# Lesional skin tape-strip proteins after 4 weeks of abrocitinib versus baseline in human atopic dermatitis (1 to 241 of 483)

Tape strips from the same lesional skin of adults with moderate-to-severe atopic dermatitis were compared before and after 4 weeks of abrocitinib. Abrocitinib is an oral JAK1-selective inhibitor that blocks signalling downstream of IL-4, IL-13, IL-31 and related cytokines.

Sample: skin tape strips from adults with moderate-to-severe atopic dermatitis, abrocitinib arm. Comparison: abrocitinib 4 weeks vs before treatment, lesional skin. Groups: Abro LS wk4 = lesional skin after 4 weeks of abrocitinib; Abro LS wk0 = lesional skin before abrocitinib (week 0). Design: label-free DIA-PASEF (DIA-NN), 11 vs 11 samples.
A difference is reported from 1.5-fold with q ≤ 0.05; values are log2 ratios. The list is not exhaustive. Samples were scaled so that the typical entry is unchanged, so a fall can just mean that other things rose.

Of 3359 proteins compared, 348 were higher and 135 lower in “Abro LS wk4” than in “Abro LS wk0”.

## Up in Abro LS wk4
  WDR75 WD repeat-containing protein 75 [Q8IWA0] [+2.7, 2/2 agree, q=0.05]
  REEP5 Receptor expression-enhancing protein 5 [Q00765] [+2.3, 6/7 agree, q=0.01]
  SERPINB12 Serpin B12 [Q96P63] [+2.3, 11/11 agree, q=0.002]
  CPE Carboxypeptidase E [P16870] [+2.3, 10/10 agree, q=0.002]
  IDUA Alpha-L-iduronidase [P35475] [+2.2, 5/5 agree, q=0.005]
  DNASE2 Deoxyribonuclease-2-alpha [O00115] [+2.2, 11/11 agree, q=0.002]
  MELTF Melanotransferrin [P08582] [+2.2, 6/6 agree, q=0.009]
  CTSH Pro-cathepsin H [P09668] [+2.2, 11/11 agree, q=0.003]
  SERPINA12 Serpin A12 [Q8IW75] [+2.2, 11/11 agree, q=0.002]
  KRT77 Keratin, type II cytoskeletal 1b [Q7Z794] [+2.2, 11/11 agree, q=0.002]
  DTD1 D-aminoacyl-tRNA deacylase 1 [Q8TEA8] [+2.2, 11/11 agree, q=0.002]
  SCGB1D2 Secretoglobin family 1D member 2 [O95969] [+2.1, 8/9 agree, q=0.006]
  DCD Dermcidin [P81605] [+2.1, 10/11 agree, q=0.006]
  AGA N(4)-(beta-N-acetylglucosaminyl)-L-asparaginase [P20933] [+2.1, 11/11 agree, q=0.005]
  SCPEP1 Retinoid-inducible serine carboxypeptidase [Q9HB40] [+2.1, 11/11 agree, q=0.002]
  BCKDHB 2-oxoisovalerate dehydrogenase subunit beta, mitochondrial [P21953] [+2.1, 2/2 agree, q=0.03]
  KPLCE Protein KPLCE [Q5T750] [+2.0, 11/11 agree, q=0.002]
  GLRX Glutaredoxin-1 [P35754] [+2.0, 10/11 agree, q=0.005]
  TEAD1 Transcriptional enhancer factor TEF-1 [P28347] [+2.0, 7/8 agree, q=0.006]
  CYFIP2 Cytoplasmic FMR1-interacting protein 2 [Q96F07] [+1.9, 10/10 agree, q=0.003]
  ALOXE3 Hydroperoxide isomerase ALOXE3 [Q9BYJ1] [+1.9, 11/11 agree, q=0.002]
  KRT10 Keratin, type I cytoskeletal 10 [P13645] [+1.9, 11/11 agree, q=0.002]
  NAGLU Alpha-N-acetylglucosaminidase [P54802] [+1.9, 11/11 agree, q=0.002]
  ASAH1 Acid ceramidase [Q13510] [+1.9, 11/11 agree, q=0.002]
  CAT Catalase [P04040] [+1.8, 11/11 agree, q=0.002]
  PRCP Lysosomal Pro-X carboxypeptidase [P42785] [+1.8, 11/11 agree, q=0.002]
  PODXL Podocalyxin [O00592] [+1.8, 5/5 agree, q=0.01]
  KRT2 Keratin, type II cytoskeletal 2 epidermal [P35908] [+1.8, 11/11 agree, q=0.003]
  CST6 Cystatin-M [Q15828] [+1.8, 10/11 agree, q=0.007]
  DPP7 Dipeptidyl peptidase 2 [Q9UHL4] [+1.8, 11/11 agree, q=0.002]
  MAN2B2 Epididymis-specific alpha-mannosidase [Q9Y2E5] [+1.8, 11/11 agree, q=0.002]
  UPF2 Regulator of nonsense transcripts 2 [Q9HAU5] [+1.8, 9/10 agree, q=0.01]
  PIP Prolactin-inducible protein [P12273] [+1.8, 10/11 agree, q=0.005]
  GLA Alpha-galactosidase A [P06280] [+1.8, 11/11 agree, q=0.002]
  KPRP Keratinocyte proline-rich protein [Q5T749] [+1.8, 11/11 agree, q=0.002]
  LCN1 Lipocalin-1 [P31025] [+1.7, 10/11 agree, q=0.004]
  RIDA 2-iminobutanoate/2-iminopropanoate deaminase [P52758] [+1.7, 8/9 agree, q=0.009]
  IDS Iduronate 2-sulfatase [P22304] [+1.7, 10/10 agree, q=0.004]
  TINCR Ubiquitin domain-containing protein TINCR [A0A2R8Y7D0] [+1.7, 11/11 agree, q=0.002]
  RPIA Ribose-5-phosphate isomerase [P49247] [+1.7, 10/10 agree, q=0.004]
  CTSA Lysosomal protective protein [P10619] [+1.7, 11/11 agree, q=0.002]
  GMPR2 GMP reductase 2 [Q9P2T1] [+1.7, 11/11 agree, q=0.002]
  GGH Gamma-glutamyl hydrolase [Q92820] [+1.7, 11/11 agree, q=0.002]
  KRT9 Keratin, type I cytoskeletal 9 [P35527] [+1.7, 11/11 agree, q=0.003]
  SCGB2A1 Mammaglobin-B [O75556] [+1.7, 4/4 agree, q=0.02]
  SERPINB7 Serpin B7 [O75635] [+1.7, 11/11 agree, q=0.002]
  SPPL2A Signal peptide peptidase-like 2A [Q8TCT8] [+1.7, 11/11 agree, q=0.003]
  HEXB Beta-hexosaminidase subunit beta [P07686] [+1.7, 11/11 agree, q=0.002]
  BPIFA1 BPI fold-containing family A member 1 [Q9NP55] [+1.7, 7/7 agree, q=0.003]
  PLB1 Phospholipase B1, membrane-associated [Q6P1J6] [+1.7, 11/11 agree, q=0.002]
  GUSB Beta-glucuronidase [P08236] [+1.6, 10/11 agree, q=0.002]
  SELENBP1 Methanethiol oxidase [Q13228] [+1.6, 11/11 agree, q=0.002]
  TPP1 Tripeptidyl-peptidase 1 [O14773] [+1.6, 9/10 agree, q=0.004]
  KRT1 Keratin, type II cytoskeletal 1 [P04264] [+1.6, 11/11 agree, q=0.002]
  PSAP Prosaposin [P07602] [+1.6, 11/11 agree, q=0.003]
  GSS Glutathione synthetase [P48637] [+1.6, 11/11 agree, q=0.003]
  LORICRIN Loricrin [P23490] [+1.6, 11/11 agree, q=0.002]
  GLB1 Beta-galactosidase [P16278] [+1.6, 11/11 agree, q=0.002]
  C11orf54 Ester hydrolase C11orf54 [Q9H0W9] [+1.6, 10/11 agree, q=0.004]
  CPQ Carboxypeptidase Q [Q9Y646] [+1.6, 9/10 agree, q=0.01]
  NUDT16 U8 snoRNA-decapping enzyme [Q96DE0] [+1.6, 10/10 agree, q=0.002]
  FLG2 Filaggrin-2 [Q5D862] [+1.6, 11/11 agree, q=0.002]
  GGCT Gamma-glutamylcyclotransferase [O75223] [+1.6, 11/11 agree, q=0.007]
  CALB2 Calretinin [P22676] [+1.6, 4/4 agree, q=0.01]
  PSAPL1 Proactivator polypeptide-like 1 [Q6NUJ1] [+1.6, 11/11 agree, q=0.003]
  CLN5 Bis(monoacylglycero)phosphate synthase CLN5 [O75503] [+1.6, 11/11 agree, q=0.002]
  NAXE NAD(P)H-hydrate epimerase [Q8NCW5] [+1.6, 10/10 agree, q=0.004]
  TGM3 Protein-glutamine gamma-glutamyltransferase E [Q08188] [+1.6, 11/11 agree, q=0.002]
  IMPA1 Inositol monophosphatase 1 [P29218] [+1.6, 11/11 agree, q=0.002]
  SIAE Sialate O-acetylesterase [Q9HAT2] [+1.5, 11/11 agree, q=0.002]
  CTSD Cathepsin D [P07339] [+1.5, 10/11 agree, q=0.007]
  BLMH Bleomycin hydrolase [Q13867] [+1.5, 11/11 agree, q=0.003]
  KLK8 Kallikrein-8 [O60259] [+1.5, 10/11 agree, q=0.01]
  KRT72 Keratin, type II cytoskeletal 72 [Q14CN4] [+1.5, 11/11 agree, q=0.007]
  PSMB5 Proteasome subunit beta type-5 [P28074] [+1.5, 11/11 agree, q=0.002]
  MGST2 Microsomal glutathione S-transferase 2 [Q99735] [+1.5, 10/10 agree, q=0.002]
  SGSH N-sulphoglucosamine sulphohydrolase [P51688] [+1.5, 11/11 agree, q=0.003]
  PSMA5 Proteasome subunit alpha type-5 [P28066] [+1.5, 11/11 agree, q=0.002]
  CREG1 Protein CREG1 [O75629] [+1.5, 11/11 agree, q=0.004]
  HEXA Beta-hexosaminidase subunit alpha [P06865] [+1.5, 10/11 agree, q=0.004]
  FZD1 Frizzled-1 [Q9UP38] [+1.5, 3/3 agree, q=0.05]
  KRT78 Keratin, type II cytoskeletal 78 [Q8N1N4] [+1.5, 11/11 agree, q=0.002]
  STS Steryl-sulfatase [P08842] [+1.5, 11/11 agree, q=0.002]
  AZGP1 Zinc-alpha-2-glycoprotein [P25311] [+1.5, 11/11 agree, q=0.004]
  CPM Carboxypeptidase M [P14384] [+1.5, 10/11 agree, q=0.004]
  KLK11 Kallikrein-11 [Q9UBX7] [+1.5, 9/10 agree, q=0.005]
  LAMP1 Lysosome-associated membrane glycoprotein 1 [P11279] [+1.4, 10/11 agree, q=0.003]
  GALC Galactocerebrosidase [P54803] [+1.4, 9/9 agree, q=0.003]
  CASP14 Caspase-14 [P31944] [+1.4, 11/11 agree, q=0.005]
  SYPL1 Synaptophysin-like protein 1 [Q16563] [+1.4, 11/11 agree, q=0.002]
  GAA Lysosomal alpha-glucosidase [P10253] [+1.4, 11/11 agree, q=0.003]
  KRT13 Keratin, type I cytoskeletal 13 [P13646] [+1.4, 8/10 agree, q=0.03]
  TMED1 Transmembrane emp24 domain-containing protein 1 [Q13445] [+1.4, 6/7 agree, q=0.03]
  LAMP2 Lysosome-associated membrane glycoprotein 2 [P13473] [+1.4, 11/11 agree, q=0.003]
  NKPD1 NTPase KAP family P-loop domain-containing protein 1 [Q17RQ9] [+1.4, 10/10 agree, q=0.003]
  MANBA Beta-mannosidase [O00462] [+1.4, 9/10 agree, q=0.009]
  CTSV Cathepsin L2 [O60911] [+1.4, 10/11 agree, q=0.004]
  CHI3L1 Chitinase-3-like protein 1 [P36222] [+1.4, 10/11 agree, q=0.009]
  FAH Fumarylacetoacetase [P16930] [+1.4, 11/11 agree, q=0.004]
  GRN Progranulin [P28799] [+1.4, 10/11 agree, q=0.03]
  FRRS1 Ferric-chelate reductase 1 [Q6ZNA5] [+1.4, 9/9 agree, q=0.004]
  NAGA Alpha-N-acetylgalactosaminidase [P17050] [+1.4, 10/11 agree, q=0.01]
  WDR91 WD repeat-containing protein 91 [A4D1P6] [+1.4, 10/10 agree, q=0.002]
  NEU2 Sialidase-2 [Q9Y3R4] [+1.4, 11/11 agree, q=0.002]
  PSMB7 Proteasome subunit beta type-7 [Q99436] [+1.4, 11/11 agree, q=0.003]
  GM2A Ganglioside GM2 activator [P17900] [+1.4, 11/11 agree, q=0.002]
  GPHN Gephyrin [Q9NQX3] [+1.4, 11/11 agree, q=0.002]
  TXN Thioredoxin [P10599] [+1.4, 9/11 agree, q=0.01]
  PLBD1 Phospholipase B-like 1 [Q6P4A8] [+1.4, 11/11 agree, q=0.003]
  CYSRT1 Cysteine-rich tail protein 1 [A8MQ03] [+1.4, 9/9 agree, q=0.003]
  CES4A Carboxylesterase 4A [Q5XG92] [+1.4, 10/10 agree, q=0.002]
  WDR36 WD repeat-containing protein 36 [Q8NI36] [+1.4, 6/6 agree, q=0.004]
  FUCA1 Tissue alpha-L-fucosidase [P04066] [+1.4, 11/11 agree, q=0.002]
  ELMOD1 ELMO domain-containing protein 1 [Q8N336] [+1.4, 9/10 agree, q=0.007]
  PSMA3 Proteasome subunit alpha type-3 [P25788] [+1.4, 11/11 agree, q=0.004]
  KLK5 Kallikrein-5 [Q9Y337] [+1.3, 11/11 agree, q=0.004]
  LIPN Lipase member N [Q5VXI9] [+1.3, 7/9 agree, q=0.02]
  GDPD3 Lysophospholipase D GDPD3 [Q7L5L3] [+1.3, 10/11 agree, q=0.003]
  ACP2 Lysosomal acid phosphatase [P11117] [+1.3, 10/10 agree, q=0.005]
  DCXR L-xylulose reductase [Q7Z4W1] [+1.3, 11/11 agree, q=0.003]
  ALDH7A1 Alpha-aminoadipic semialdehyde dehydrogenase [P49419] [+1.3, 10/11 agree, q=0.003]

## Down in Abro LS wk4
  CFHR2 Complement factor H-related protein 2 [P36980] [-2.4, 2/2 agree, q=0.03]
  C4A Complement C4-A [P0C0L4] [-2.3, 9/11 agree, q=0.006]
  IGLV8-61 Immunoglobulin lambda variable 8-61 [A0A075B6I0] [-2.1, 2/2 agree, q=0.03]
  APOA1 Apolipoprotein A-I [P02647] [-2.1, 9/11 agree, q=0.03]
  BCHE Cholinesterase [P06276] [-2.0, 3/3 agree, q=0.006]
  SAA4 Serum amyloid A-4 protein [P35542] [-1.9, 5/6 agree, q=0.04]
  SERPINA6 Corticosteroid-binding globulin [P08185] [-1.9, 6/8 agree, q=0.05]
  IGLV3-9 Immunoglobulin lambda variable 3-9 [A0A075B6K5] [-1.9, 6/6 agree, q=0.01]
  FGA Fibrinogen alpha chain [P02671] [-1.9, 8/10 agree, q=0.02]
  ORM1 Alpha-1-acid glycoprotein 1 [P02763] [-1.8, 11/11 agree, q=0.006]
  FGG Fibrinogen gamma chain [P02679] [-1.8, 9/11 agree, q=0.02]
  FGB Fibrinogen beta chain [P02675] [-1.8, 8/10 agree, q=0.01]
  ORM2 Alpha-1-acid glycoprotein 2 [P19652] [-1.8, 5/6 agree, q=0.01]
  C3 Complement C3 [P01024] [-1.8, 9/11 agree, q=0.02]
  HPX Hemopexin [P02790] [-1.8, 10/11 agree, q=0.04]
  SERPING1 Plasma protease C1 inhibitor [P05155] [-1.8, 9/11 agree, q=0.02]
  A2M Alpha-2-macroglobulin [P01023] [-1.7, 9/11 agree, q=0.04]
  KNG1 Kininogen-1 [P01042] [-1.7, 10/11 agree, q=0.02]
  C4B Complement C4-B [P0C0L5] [-1.6, 5/5 agree, q=0.02]
  FCN3 Ficolin-3 [O75636] [-1.6, 4/4 agree, q=0.009]
  C1S Complement C1s subcomponent [P09871] [-1.6, 7/8 agree, q=0.006]
  DEFA1/DEFA3 Neutrophil defensin 1 [P59665] [-1.6, 9/11 agree, q=0.04]
  AGT Angiotensinogen [P01019] [-1.6, 9/10 agree, q=0.03]
  ITIH4 Inter-alpha-trypsin inhibitor heavy chain H4 [Q14624] [-1.6, 8/10 agree, q=0.03]
  LRG1 Leucine-rich alpha-2-glycoprotein [P02750] [-1.6, 9/11 agree, q=0.01]
  CFH Complement factor H [P08603] [-1.5, 9/11 agree, q=0.01]
  CP Ceruloplasmin [P00450] [-1.5, 8/10 agree, q=0.04]
  C4BPA C4b-binding protein alpha chain [P04003] [-1.5, 8/10 agree, q=0.04]
  PGK1 Phosphoglycerate kinase 1 [P00558] [-1.5, 10/11 agree, q=0.006]
  C9 Complement component C9 [P02748] [-1.5, 8/10 agree, q=0.03]
  ALB Albumin [P02768] [-1.5, 10/11 agree, q=0.04]
  POSTN Periostin [Q15063] [-1.5, 4/4 agree, q=0.03]
  IGKV2-28/IGKV2D-28 Immunoglobulin kappa variable 2-28 [A0A075B6P5] [-1.5, 10/11 agree, q=0.03]
  MX1 Interferon-induced GTP-binding protein Mx1 [P20591] [-1.5, 5/5 agree, q=0.01]
  PLG Plasminogen [P00747] [-1.4, 9/11 agree, q=0.02]
  TTR Transthyretin [P02766] [-1.4, 9/10 agree, q=0.01]
  VTN Vitronectin [P04004] [-1.4, 10/11 agree, q=0.02]
  IGLV1-47 Immunoglobulin lambda variable 1-47 [P01700] [-1.4, 8/11 agree, q=0.03]
  TF Serotransferrin [P02787] [-1.4, 10/11 agree, q=0.04]
  IGHM Immunoglobulin heavy constant mu [P01871] [-1.4, 9/11 agree, q=0.04]
  TMPO Lamina-associated polypeptide 2, isoforms beta/gamma [P42167] [-1.4, 6/7 agree, q=0.01]
  IGLV3-10 Immunoglobulin lambda variable 3-10 [A0A075B6K4] [-1.3, 7/7 agree, q=0.04]
  CFI Complement factor I [P05156] [-1.3, 8/9 agree, q=0.05]
  APOC1 Apolipoprotein C-I [P02654] [-1.3, 6/7 agree, q=0.05]
  NHERF1 Na(+)/H(+) exchange regulatory cofactor NHE-RF1 [O14745] [-1.3, 8/8 agree, q=0.006]
  DCPS m7GpppX diphosphatase [Q96C86] [-1.3, 4/4 agree, q=0.01]
  KRT19 Keratin, type I cytoskeletal 19 [P08727] [-1.3, 7/10 agree, q=0.03]
  H2AC11/H2AC7/H2AC20/… Histone H2A type 1 [P0C0S8] [-1.3, 11/11 agree, q=0.009]
  IGKV3-20 Immunoglobulin kappa variable 3-20 [P01619] [-1.3, 9/11 agree, q=0.04]
  CFHR1 Complement factor H-related protein 1 [Q03591] [-1.2, 5/5 agree, q=0.01]
  IGHG3 Immunoglobulin heavy constant gamma 3 [P01860] [-1.2, 8/10 agree, q=0.04]
  C8G Complement component C8 gamma chain [P07360] [-1.2, 6/8 agree, q=0.05]
  CD5L CD5 antigen-like [O43866] [-1.2, 6/7 agree, q=0.03]
  C1QC Complement C1q subcomponent subunit C [P02747] [-1.2, 7/9 agree, q=0.05]
  IGKV3-15 Immunoglobulin kappa variable 3-15 [P01624] [-1.2, 9/11 agree, q=0.04]
  SAMD9 Sterile alpha motif domain-containing protein 9 [Q5K651] [-1.2, 4/4 agree, q=0.02]
  C8A Complement component C8 alpha chain [P07357] [-1.2, 7/9 agree, q=0.02]
  RPLP2 Large ribosomal subunit protein P2 [P05387] [-1.2, 10/11 agree, q=0.05]
  IGKV4-1 Immunoglobulin kappa variable 4-1 [P06312] [-1.2, 9/11 agree, q=0.04]
  SERPINB4 Serpin B4 [P48594] [-1.2, 9/10 agree, q=0.02]
  H1-4 Histone H1.4 [P10412] [-1.2, 9/11 agree, q=0.02]
  RDH11 Retinol dehydrogenase 11 [Q8TC12] [-1.2, 8/8 agree, q=0.02]
  TBCA Tubulin-specific chaperone A [O75347] [-1.1, 5/5 agree, q=0.01]
  H1-5 Histone H1.5 [P16401] [-1.1, 9/10 agree, q=0.02]
  PFN1 Profilin-1 [P07737] [-1.1, 11/11 agree, q=0.01]
  GPI Glucose-6-phosphate isomerase [P06744] [-1.1, 10/11 agree, q=0.01]
  IGLV3-25 Immunoglobulin lambda variable 3-25 [P01717] [-1.1, 4/4 agree, q=0.04]
  LDHA L-lactate dehydrogenase A chain [P00338] [-1.1, 9/11 agree, q=0.04]
  PPA1 Inorganic pyrophosphatase [Q15181] [-1.1, 11/11 agree, q=0.01]
  GPX3 Glutathione peroxidase 3 [P22352] [-1.1, 9/10 agree, q=0.03]
  CFB Complement factor B [P00751] [-1.1, 8/10 agree, q=0.03]
  AHSG Alpha-2-HS-glycoprotein [P02765] [-1.1, 9/10 agree, q=0.03]
  RAN GTP-binding nuclear protein Ran [P62826] [-1.1, 9/11 agree, q=0.04]
  NME1 Nucleoside diphosphate kinase A [P15531] [-1.1, 10/11 agree, q=0.03]
  DYNLRB1 Dynein light chain roadblock-type 1 [Q9NP97] [-1.0, 8/9 agree, q=0.04]
  PSME1 Proteasome activator complex subunit 1 [Q06323] [-1.0, 10/10 agree, q=0.01]
  IL36RN Interleukin-36 receptor antagonist protein [Q9UBH0] [-1.0, 9/11 agree, q=0.04]
  PPIA Peptidyl-prolyl cis-trans isomerase A [P62937] [-1.0, 10/11 agree, q=0.02]
  DBI Acyl-CoA-binding protein [P07108] [-1.0, 8/11 agree, q=0.04]
  FKBP1A Peptidyl-prolyl cis-trans isomerase FKBP1A [P62942] [-1.0, 8/8 agree, q=0.01]
  VAPA Vesicle-associated membrane protein-associated protein A [Q9P0L0] [-1.0, 7/7 agree, q=0.04]
  MIF Macrophage migration inhibitory factor [P14174] [-1.0, 9/11 agree, q=0.04]
  GBP1 Guanylate-binding protein 1 [P32455] [-1.0, 5/6 agree, q=0.03]
  ARPC5 Actin-related protein 2/3 complex subunit 5 [O15511] [-0.9, 10/11 agree, q=0.03]
  STAT1 Signal transducer and activator of transcription 1-alpha/beta [P42224] [-0.9, 8/9 agree, q=0.02]
  RPL36 Large ribosomal subunit protein eL36 [Q9Y3U8] [-0.9, 6/7 agree, q=0.05]
  GLMN Glomulin [Q92990] [-0.9, 4/4 agree, q=0.04]
  IGKV1-17 Immunoglobulin kappa variable 1-17 [P01599] [-0.9, 9/9 agree, q=0.03]
  RPL29 Large ribosomal subunit protein eL29 [P47914] [-0.9, 6/8 agree, q=0.04]
  P4HB Protein disulfide-isomerase [P07237] [-0.9, 9/11 agree, q=0.01]
  MYL12B/MYL12A Myosin regulatory light chain 12B [O14950] [-0.9, 10/10 agree, q=0.04]
  MYL6 Myosin light polypeptide 6 [P60660] [-0.9, 11/11 agree, q=0.02]
  FAM162A Protein FAM162A [Q96A26] [-0.9, 5/5 agree, q=0.04]
  RPS24 Small ribosomal subunit protein eS24 [P62847] [-0.9, 7/8 agree, q=0.04]
  PYCARD Apoptosis-associated speck-like protein containing a CARD [Q9ULZ3] [-0.9, 8/8 agree, q=0.02]
  UBE2N Ubiquitin-conjugating enzyme E2 N [P61088] [-0.9, 9/10 agree, q=0.03]
  H4C1 Histone H4 [P62805] [-0.8, 11/11 agree, q=0.02]
  PRDX5 Peroxiredoxin-5, mitochondrial [P30044] [-0.8, 10/10 agree, q=0.009]
  SKP1 S-phase kinase-associated protein 1 [P63208] [-0.8, 6/6 agree, q=0.04]
  UGP2 UTP--glucose-1-phosphate uridylyltransferase [Q16851] [-0.8, 10/11 agree, q=0.02]
  CA2 Carbonic anhydrase 2 [P00918] [-0.8, 10/11 agree, q=0.02]
  AP3B1 AP-3 complex subunit beta-1 [O00203] [-0.8, 7/9 agree, q=0.05]
  ENO1 Alpha-enolase [P06733] [-0.8, 9/11 agree, q=0.04]
  DDT D-dopachrome decarboxylase [P30046] [-0.8, 7/10 agree, q=0.04]
  TXNDC17 Thioredoxin domain-containing protein 17 [Q9BRA2] [-0.8, 9/10 agree, q=0.02]
  CASP4 Caspase-4 [P49662] [-0.8, 5/5 agree, q=0.02]
  HNRNPD Heterogeneous nuclear ribonucleoprotein D0 [Q14103] [-0.8, 8/9 agree, q=0.02]
  DNAJB1 DnaJ homolog subfamily B member 1 [P25685] [-0.8, 7/7 agree, q=0.03]
  HINT1 Adenosine 5'-monophosphoramidase HINT1 [P49773] [-0.8, 5/5 agree, q=0.05]
  KLK6 Kallikrein-6 [Q92876] [-0.8, 9/11 agree, q=0.03]
  UBE2M NEDD8-conjugating enzyme Ubc12 [P61081] [-0.8, 10/11 agree, q=0.04]
  RPL31 Large ribosomal subunit protein eL31 [P62899] [-0.8, 8/8 agree, q=0.03]
  CCT3 T-complex protein 1 subunit gamma [P49368] [-0.7, 9/11 agree, q=0.04]
  CCT8 T-complex protein 1 subunit theta [P50990] [-0.7, 10/11 agree, q=0.04]
  HNRNPH1 Heterogeneous nuclear ribonucleoprotein H [P31943] [-0.7, 7/7 agree, q=0.04]
  ADSS2 Adenylosuccinate synthetase isozyme 2 [P30520] [-0.7, 8/8 agree, q=0.03]
  TPD52L2 Tumor protein D54 [O43399] [-0.7, 11/11 agree, q=0.006]
  CNN2 Calponin-2 [Q99439] [-0.7, 8/9 agree, q=0.03]
  EPN3 Epsin-3 [Q9H201] [-0.7, 6/6 agree, q=0.04]
  HSPA4 Heat shock 70 kDa protein 4 [P34932] [-0.7, 9/11 agree, q=0.04]

Lysosomal hydrolases increase with treatment, including DNase II, cathepsin H, alpha-L-iduronidase, aspartylglucosaminidase and glucocerebrosidase. So do barrier proteins such as filaggrin-2, serpin A12, ALOXE3 and acid ceramidase, in line with a recovering stratum corneum. The decreases are dominated by plasma proteins (complement components, fibrinogen chains, orosomucoids, hemopexin, kininogen), which most likely reflects less serum exudate as lesions heal rather than changes in epidermal production.